NIBAN2 Niban apoptosis regulator 2 in Sus scrofa

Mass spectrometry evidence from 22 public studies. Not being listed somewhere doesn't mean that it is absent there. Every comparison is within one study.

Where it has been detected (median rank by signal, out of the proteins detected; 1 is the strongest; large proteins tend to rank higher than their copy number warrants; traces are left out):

pancreatic ductal organoids: rank 420 of 8300 (1 study)
anterior pituitary cells: rank 420 of 6400 (1 study)
IPEC-J2 cells (Sus scrofa with Salmonella enterica): rank 270 of 2100 (1 study)
IPEC-J2 cells: rank 300 of 2000 (1 study)
lung lower lobe: rank 390 of 3200 (1 study)
lung: rank 480 of 4200 (2 studies, 310 to 660)
lung upper lobe: rank 400 of 2900 (1 study)
lung: rank 430 of 2800 (2 studies, 410 to 460)
endometrium: rank 680 of 5100 (1 study)
heart left ventricle: rank 570 of 3500 (1 study)
kidney: rank 630 of 3300 (1 study)
stomach pylorus: rank 620 of 3000 (1 study)
distal colon: rank 680 of 3200 (1 study)
stomach fundus: rank 640 of 2400 (1 study)
heart: rank 640 of 2400 (1 study)
vocal fold: rank 570 of 1600 (1 study)
proximal colon: rank 910 of 3500 (1 study)
ileum: rank 940 of 3300 (1 study)
breast: rank 780 of 2200 (1 study)
pancreas: rank 1400 of 6500 (2 studies)
jejunum: rank 1000 of 3500 (1 study)
duodenum: rank 1100 of 3500 (1 study)
cecum: rank 1100 of 3500 (1 study)
longissimus dorsi muscle: rank 1500 of 5100 (1 study)
airway leukocytes: rank 1100 of 2400 (1 study)
artery: rank 1100 of 2100 (1 study)
cerebral cortex: rank 2300 of 4600 (1 study)
caudate nucleus: rank 3500 of 5100 (1 study)
liver: rank 3900 of 5600 (1 study)

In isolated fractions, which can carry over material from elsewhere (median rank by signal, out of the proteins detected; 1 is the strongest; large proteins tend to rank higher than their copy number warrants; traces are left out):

gastric parietal cells, tubulovesicles: rank 570 of 2400 (1 study)

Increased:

skeletal muscle (tibialis cranialis) of 3.5-month-old pigs | Duchenne muscular dystrophy model (DMD exon 52 deletion) vs wild type | 1.7× (n=3)

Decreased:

longissimus dorsi muscle of large-body Lijiang pigs | 6 months vs 0 months old, large-body Lijiang pigs | 1.7× (n=3)